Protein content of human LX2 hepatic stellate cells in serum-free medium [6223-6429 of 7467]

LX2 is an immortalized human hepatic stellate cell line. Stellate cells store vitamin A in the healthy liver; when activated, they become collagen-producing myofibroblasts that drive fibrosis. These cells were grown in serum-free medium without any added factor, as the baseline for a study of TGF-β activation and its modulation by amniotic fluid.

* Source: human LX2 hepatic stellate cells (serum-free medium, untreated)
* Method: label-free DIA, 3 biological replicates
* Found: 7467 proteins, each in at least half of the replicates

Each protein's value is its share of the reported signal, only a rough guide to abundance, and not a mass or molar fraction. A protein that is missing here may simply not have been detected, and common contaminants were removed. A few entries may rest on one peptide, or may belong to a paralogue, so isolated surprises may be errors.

gene	accession	description	abundance (ppm)	found_in
KBTBD11	O94819	Kelch repeat and BTB domain-containing protein 11	7.3	3/3
GGPS1	O95749	Geranylgeranyl pyrophosphate synthase	7.3	3/3
PLEKHG3	A1L390	Pleckstrin homology domain-containing family G member 3	7.3	3/3
GCNT1	Q02742	Beta-1,3-galactosyl-O-glycosyl-glycoprotein beta-1,6-N-acetylglucosaminyltransferase	7.3	3/3
SIGIRR	Q6IA17	Single Ig IL-1-related receptor	7.3	3/3
HIRIP3	Q9BW71	HIRA-interacting protein 3	7.3	3/3
CDCA8	Q53HL2	Borealin	7.3	3/3
SLC25A21	Q9BQT8	Mitochondrial 2-oxodicarboxylate carrier	7.3	3/3
CEP192	Q8TEP8	Centrosomal protein of 192 kDa	7.3	3/3
CERS5	Q8N5B7	Ceramide synthase 5	7.3	3/3
HOOK2	Q96ED9	Protein Hook homolog 2	7.3	3/3
POLR1F	Q3B726	DNA-directed RNA polymerase I subunit RPA43	7.3	3/3
ELOVL4	Q9GZR5	Very long chain fatty acid elongase 4	7.2	3/3
DXO	O77932	Decapping and exoribonuclease protein	7.2	3/3
PPP1R3E	Q9H7J1	Protein phosphatase 1 regulatory subunit 3E	7.2	3/3
CARD6	Q9BX69	Caspase recruitment domain-containing protein 6	7.2	3/3
MAST4	O15021	Microtubule-associated serine/threonine-protein kinase 4	7.2	3/3
ADAT3	Q96EY9	Probable inactive tRNA-specific adenosine deaminase-like protein 3	7.2	3/3
PTGR2	Q8N8N7	Prostaglandin reductase 2	7.2	3/3
MIGA1	Q8NAN2	Mitoguardin 1	7.2	3/3
TOR2A	Q5JU69	Torsin-2A	7.2	2/3
SYNPO2	Q9UMS6	Synaptopodin-2	7.2	3/3
PLD2	O14939	Phospholipase D2	7.2	3/3
KCTD17	Q8N5Z5	BTB/POZ domain-containing protein KCTD17	7.2	3/3
SMIM7	Q9BQ49	Small integral membrane protein 7	7.2	3/3
FBXO21	O94952	F-box only protein 21	7.2	3/3
ZNRF2	Q8NHG8	E3 ubiquitin-protein ligase ZNRF2	7.2	3/3
CHEK2	O96017	Serine/threonine-protein kinase Chk2	7.2	3/3
CEP350	Q5VT06	Centrosome-associated protein 350	7.2	3/3
TARBP2	Q15633	RISC-loading complex subunit TARBP2	7.2	3/3
MAU2	Q9Y6X3	MAU2 chromatid cohesion factor homolog	7.2	3/3
ELK3	P41970	ETS domain-containing protein Elk-3	7.2	3/3
ELL	P55199	RNA polymerase II elongation factor ELL	7.2	3/3
RFX7	Q2KHR2	DNA-binding protein RFX7	7.2	3/3
CROT	Q9UKG9	Peroxisomal carnitine O-octanoyltransferase	7.1	3/3
NUDT4B	A0A024RBG1	Diphosphoinositol polyphosphate phosphohydrolase NUDT4B	7.1	3/3
ING2	Q9H160	Inhibitor of growth protein 2	7.1	3/3
COX5A	P20674	Cytochrome c oxidase subunit 5A, mitochondrial	7.1	3/3
NOP16	Q9Y3C1	Nucleolar protein 16	7.1	3/3
ALPK2	Q86TB3	Alpha-protein kinase 2	7.1	3/3
KAT2A	Q92830	Histone acetyltransferase KAT2A	7.1	3/3
SOX4	Q06945	Transcription factor SOX-4	7.1	3/3
BICD1	Q96G01	Protein bicaudal D homolog 1	7.1	3/3
KIAA1549	Q9HCM3	UPF0606 protein KIAA1549	7.1	3/3
ALG3	Q92685	Dol-P-Man:Man(5)GlcNAc(2)-PP-Dol alpha-1,3-mannosyltransferase	7.1	3/3
RFLNB	Q8N5W9	Refilin-B	7.1	3/3
WDR19	Q8NEZ3	WD repeat-containing protein 19	7.1	3/3
TROAP	Q12815	Tastin	7.1	3/3
MMP1	P03956	Interstitial collagenase	7.1	3/3
LIFR	P42702	Leukemia inhibitory factor receptor	7.1	3/3
TRIM41	Q8WV44	E3 ubiquitin-protein ligase TRIM41	7.1	3/3
NOP10	Q9NPE3	H/ACA ribonucleoprotein complex subunit 3	7	3/3
AGA	P20933	N(4)-(beta-N-acetylglucosaminyl)-L-asparaginase	7	3/3
GTPBP3	Q969Y2	5-taurinomethyluridine-[tRNA] synthase subunit GTPB3, mitochondrial	7	3/3
SSBP4	Q9BWG4	Single-stranded DNA-binding protein 4	7	3/3
ARHGEF9	O43307	Rho guanine nucleotide exchange factor 9	7	3/3
EEIG2	Q5T8I3	EEIG family member 2	7	3/3
SHROOM1	Q2M3G4	Protein Shroom1	7	3/3
ABCA2	Q9BZC7	ATP-binding cassette sub-family A member 2	7	3/3
RUNX1	Q01196	Runt-related transcription factor 1	7	3/3
IFRD1	O00458	Interferon-related developmental regulator 1	7	3/3
QSER1	Q2KHR3	Glutamine and serine-rich protein 1	7	3/3
SETD2	Q9BYW2	Histone-lysine N-methyltransferase SETD2	7	3/3
LPIN1	Q14693	Phosphatidate phosphatase LPIN1	7	3/3
FZR1	Q9UM11	Fizzy-related protein homolog	7	3/3
ACVR1B	P36896	Activin receptor type-1B	7	3/3
ARHGAP25	P42331	Rho GTPase-activating protein 25	7	3/3
POMGNT1	Q8WZA1	Protein O-linked-mannose beta-1,2-N-acetylglucosaminyltransferase 1	6.9	3/3
THNSL1	Q8IYQ7	Threonine synthase-like 1	6.9	3/3
MAP9	Q49MG5	Microtubule-associated protein 9	6.9	3/3
CDIN1	Q9Y2V0	CDAN1-interacting nuclease 1	6.9	3/3
DPF3	Q92784	Zinc finger protein DPF3	6.9	3/3
CNNM4	Q6P4Q7	Metal transporter CNNM4	6.9	3/3
RNF138	Q8WVD3	E3 ubiquitin-protein ligase RNF138	6.9	3/3
NUPR1	O60356	Nuclear protein 1	6.9	3/3
SNX16	P57768	Sorting nexin-16	6.9	3/3
RIN2	Q8WYP3	Ras and Rab interactor 2	6.9	3/3
IFT88	Q13099	Intraflagellar transport protein 88 homolog	6.9	3/3
FMNL2	Q96PY5	Formin-like protein 2	6.9	3/3
CCDC174	Q6PII3	Coiled-coil domain-containing protein 174	6.9	2/3
TEPSIN	Q96N21	AP-4 complex accessory subunit Tepsin	6.9	3/3
MED19	A0JLT2	Mediator of RNA polymerase II transcription subunit 19	6.9	3/3
CENPT	Q96BT3	Centromere protein T	6.9	3/3
CRIPT	Q9P021	Cysteine-rich PDZ-binding protein	6.9	3/3
CBLB	Q13191	E3 ubiquitin-protein ligase CBL-B	6.9	3/3
NID1	P14543	Nidogen-1	6.9	3/3
DDX50	Q9BQ39	ATP-dependent RNA helicase DDX50	6.9	3/3
CELSR2	Q9HCU4	Cadherin EGF LAG seven-pass G-type receptor 2	6.8	3/3
ZNF281	Q9Y2X9	Zinc finger protein 281	6.8	3/3
TAB3	Q8N5C8	TGF-beta-activated kinase 1 and MAP3K7-binding protein 3	6.8	3/3
DIS3L	Q8TF46	DIS3-like exonuclease 1	6.8	3/3
CENPM	Q9NSP4	Centromere protein M	6.8	3/3
ENC1	O14682	Ectoderm-neural cortex protein 1	6.8	3/3
R3HDM1	Q15032	R3H domain-containing protein 1	6.8	3/3
SH2B1	Q9NRF2	SH2B adapter protein 1	6.8	3/3
TPGS1	Q6ZTW0	Tubulin polyglutamylase complex subunit 1	6.8	3/3
ASXL1	Q8IXJ9	Polycomb group protein ASXL1	6.8	3/3
CAV2	P51636	Caveolin-2	6.8	3/3
HPS3	Q969F9	BLOC-2 complex member HPS3	6.8	3/3
EXOC6	Q8TAG9	Exocyst complex component 6	6.8	3/3
ZNF134	P52741	Zinc finger protein 134	6.8	3/3
RBM34	P42696	RNA-binding protein 34	6.8	3/3
FBXL7	Q9UJT9	F-box/LRR-repeat protein 7	6.8	3/3
NR1H2	P55055	Oxysterols receptor LXR-beta	6.8	3/3
FBLN1	P23142	Fibulin-1	6.8	3/3
DPAGT1	Q9H3H5	UDP-N-acetylglucosamine--dolichyl-phosphate N-acetylglucosaminephosphotransferase	6.7	3/3
FSD1	Q9BTV5	Fibronectin type III and SPRY domain-containing protein 1	6.7	3/3
PPP1R16A	Q96I34	Protein phosphatase 1 regulatory subunit 16A	6.7	2/3
RMI1	Q9H9A7	RecQ-mediated genome instability protein 1	6.7	3/3
HTATIP2	Q9BUP3	Protein HTATIP2	6.7	3/3
NFATC2	Q13469	Nuclear factor of activated T-cells, cytoplasmic 2	6.7	3/3
ULK3	Q6PHR2	Serine/threonine-protein kinase ULK3	6.7	3/3
TSSC4	Q9Y5U2	U5 small nuclear ribonucleoprotein TSSC4	6.7	3/3
TRIM44	Q96DX7	Tripartite motif-containing protein 44	6.7	3/3
C1GALT1	Q9NS00	Glycoprotein-N-acetylgalactosamine 3-beta-galactosyltransferase 1	6.6	3/3
TSPAN31	Q12999	Tetraspanin-31	6.6	3/3
LEPROTL1	O95214	Leptin receptor overlapping transcript-like 1	6.6	3/3
MPHOSPH9	Q99550	M-phase phosphoprotein 9	6.6	3/3
DHDDS	Q86SQ9	Dehydrodolichyl diphosphate synthase complex subunit DHDDS	6.6	3/3
JOSD1	Q15040	Josephin-1	6.6	3/3
TRAPPC10	P48553	Trafficking protein particle complex subunit 10	6.6	3/3
BRF1	Q92994	Transcription factor IIIB 90 kDa subunit	6.6	3/3
COX19	Q49B96	Cytochrome c oxidase assembly protein COX19	6.6	3/3
PMF1	Q6P1K2	Polyamine-modulated factor 1	6.6	3/3
HECTD4	Q9Y4D8	Probable E3 ubiquitin-protein ligase HECTD4	6.6	3/3
POLR3E	Q9NVU0	DNA-directed RNA polymerase III subunit RPC5	6.6	3/3
CCDC102A	Q96A19	Coiled-coil domain-containing protein 102A	6.6	3/3
HEATR5A	Q86XA9	HEAT repeat-containing protein 5A	6.6	3/3
HIGD1C	A8MV81	HIG1 domain family member 1C	6.6	3/3
GPBP1	Q86WP2	Vasculin	6.6	3/3
RIC8B	Q9NVN3	Chaperone Ric-8B	6.5	3/3
NTHL1	P78549	Endonuclease III-like protein 1	6.5	3/3
ODR4	Q5SWX8	Protein odr-4 homolog	6.5	3/3
NUDT16	Q96DE0	U8 snoRNA-decapping enzyme	6.5	3/3
PACS2	Q86VP3	Phosphofurin acidic cluster sorting protein 2	6.5	3/3
GID8	Q9NWU2	Glucose-induced degradation protein 8 homolog	6.5	3/3
RNF26	Q9BY78	E3 ubiquitin-protein ligase RNF26	6.5	3/3
UNC13B	O14795	Protein unc-13 homolog B	6.5	3/3
TIMM10	P62072	Mitochondrial import inner membrane translocase subunit Tim10	6.5	3/3
AIG1	Q9NVV5	Androgen-induced gene 1 protein	6.5	3/3
CREBZF	Q9NS37	CREB/ATF bZIP transcription factor	6.5	3/3
ENTR1	Q96C92	Endosome-associated-trafficking regulator 1	6.4	3/3
LUC7L	Q9NQ29	Putative RNA-binding protein Luc7-like 1	6.4	3/3
SLC39A6	Q13433	Zinc transporter ZIP6	6.4	3/3
SHPRH	Q149N8	E3 ubiquitin-protein ligase SHPRH	6.4	3/3
PEX16	Q9Y5Y5	Peroxisomal membrane protein PEX16	6.4	3/3
SYT1	P21579	Synaptotagmin-1	6.4	3/3
CENPS	Q8N2Z9	Centromere protein S	6.4	3/3
ICE1	Q9Y2F5	Little elongation complex subunit 1	6.4	3/3
IQCB1	Q15051	IQ calmodulin-binding motif-containing protein 1	6.4	3/3
DGKH	Q86XP1	Diacylglycerol kinase eta	6.4	3/3
PGS1	Q32NB8	CDP-diacylglycerol--glycerol-3-phosphate 3-phosphatidyltransferase, mitochondrial	6.4	3/3
CBX4	O00257	E3 SUMO-protein ligase CBX4	6.4	3/3
C3	P01024	Complement C3	6.4	3/3
SLC26A6	Q9BXS9	Solute carrier family 26 member 6	6.4	3/3
CDK16	Q00536	Cyclin-dependent kinase 16	6.4	3/3
TYW3	Q6IPR3	tRNA wybutosine-synthesizing protein 3 homolog	6.4	3/3
FLCN	Q8NFG4	Folliculin	6.4	3/3
TUBGCP4	Q9UGJ1	Gamma-tubulin complex component 4	6.4	3/3
CHD6	Q8TD26	Chromodomain-helicase-DNA-binding protein 6	6.4	3/3
AGTPBP1	Q9UPW5	Cytosolic carboxypeptidase 1	6.4	3/3
SSH2	Q76I76	Protein phosphatase Slingshot homolog 2	6.3	3/3
UTP3	Q9NQZ2	Something about silencing protein 10	6.3	3/3
PDZD8	Q8NEN9	PDZ domain-containing protein 8	6.3	3/3
GORAB	Q5T7V8	RAB6-interacting golgin	6.3	3/3
LRRC45	Q96CN5	Leucine-rich repeat-containing protein 45	6.3	3/3
SECISBP2L	Q93073	Selenocysteine insertion sequence-binding protein 2-like	6.3	3/3
TARS3	A2RTX5	Threonine--tRNA ligase 2, cytoplasmic	6.3	3/3
TLCD3A	Q8TBR7	TLC domain-containing protein 3A	6.3	3/3
BAZ1B	Q9UIG0	Tyrosine-protein kinase BAZ1B	6.3	3/3
CRISPLD2	Q9H0B8	Cysteine-rich secretory protein LCCL domain-containing 2	6.3	3/3
BLZF1	Q9H2G9	Golgin-45	6.3	3/3
KANSL2	Q9H9L4	KAT8 regulatory NSL complex subunit 2	6.3	3/3
SMC6	Q96SB8	Structural maintenance of chromosomes protein 6	6.3	3/3
BCL2L2	Q92843	Bcl-2-like protein 2	6.3	3/3
TTC12	Q9H892	Tetratricopeptide repeat protein 12	6.3	3/3
CAB39L	Q9H9S4	Calcium-binding protein 39-like	6.3	3/3
RASA2	Q15283	Ras GTPase-activating protein 2	6.3	3/3
BANP	Q8N9N5	Protein BANP	6.3	3/3
HSP90AB2P	Q58FF8	Putative heat shock protein HSP 90-beta 2	6.3	2/3
PHYKPL	Q8IUZ5	5-phosphohydroxy-L-lysine phospho-lyase	6.3	3/3
CES2	O00748	Cocaine esterase	6.3	3/3
PRKCE	Q02156	Protein kinase C epsilon type	6.3	3/3
DUSP11	O75319	RNA/RNP complex-1-interacting phosphatase	6.3	3/3
GABARAP	O95166	Gamma-aminobutyric acid receptor-associated protein	6.3	3/3
APLP1	P51693	Amyloid beta precursor like protein 1	6.3	3/3
PRP4K	Q13523	Serine/threonine-protein kinase PRP4 homolog	6.3	3/3
STK17A	Q9UEE5	Serine/threonine-protein kinase 17A	6.3	3/3
MTFR2	Q6P444	Mitochondrial fission regulator 2	6.2	3/3
KDM8	Q8N371	Bifunctional peptidase and arginyl-hydroxylase JMJD5	6.2	3/3
NFKBIA	P25963	NF-kappa-B inhibitor alpha	6.2	3/3
NEK2	P51955	Serine/threonine-protein kinase Nek2	6.2	3/3
PPL	O60437	Periplakin	6.2	3/3
SNX14	Q9Y5W7	Sorting nexin-14	6.2	2/3
FANCG	O15287	Fanconi anemia group G protein	6.2	3/3
SLTM	Q9NWH9	SAFB-like transcription modulator	6.2	3/3
CDC25B	P30305	M-phase inducer phosphatase 2	6.2	3/3
NDUFB7	P17568	NADH dehydrogenase [ubiquinone] 1 beta subcomplex subunit 7	6.2	3/3
DENND2A	Q9ULE3	DENN domain-containing protein 2A	6.2	3/3
ADPRH	P54922	ADP-ribosylhydrolase ARH1	6.2	3/3
FCGRT	P55899	IgG receptor FcRn large subunit p51	6.2	3/3
HELZ	P42694	Probable helicase with zinc finger domain	6.2	3/3
RRP8	O43159	Ribosomal RNA-processing protein 8	6.2	3/3
MFAP1	P55081	Microfibrillar-associated protein 1	6.2	3/3
RSBN1L	Q6PCB5	Lysine-specific demethylase RSBN1L	6.2	3/3
RAD51AP1	Q96B01	RAD51-associated protein 1	6.1	3/3
FAM117B	Q6P1L5	Protein FAM117B	6.1	3/3